Bos taurus Fibulin 2 (FBLN2)

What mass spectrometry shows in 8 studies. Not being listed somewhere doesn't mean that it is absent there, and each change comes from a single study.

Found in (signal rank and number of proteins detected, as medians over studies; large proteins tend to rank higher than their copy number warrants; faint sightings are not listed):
• vitreous humor	no. 73 of 1200 (1 study)
• corpus luteum	no. 820 of 1700 (1 study)
• blastocyst	no. 1100 of 2200 (2 studies)
• myoblasts	no. 2000 of 4800 (1 study)
• rumen epithelium	no. 2000 of 3000 (1 study)
• testis	no. 2700 of 4400 (1 study)

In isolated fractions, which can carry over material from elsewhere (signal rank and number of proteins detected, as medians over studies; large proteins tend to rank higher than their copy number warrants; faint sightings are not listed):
• vitreous humor, extracellular vesicles	no. 23 of 970 (1 study)

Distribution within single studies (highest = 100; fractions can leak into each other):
• endometrium decellularized extracellular matrix 100, ovarian medulla decellularized extracellular matrix 68, oviduct decellularized extracellular matrix 64, ovarian cortex decellularized extracellular matrix 40

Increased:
• conventional differentiation medium vs undifferentiated myoblasts in myoblast medium [primary bovine myoblast lines derived from skeletal muscle and expanded in culture]: 2.4-fold (n=2)

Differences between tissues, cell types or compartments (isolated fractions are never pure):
• ovarian cortex vs ovarian medulla [Bos taurus decellularized extracellular matrix]: 1.6-fold lower (n=10)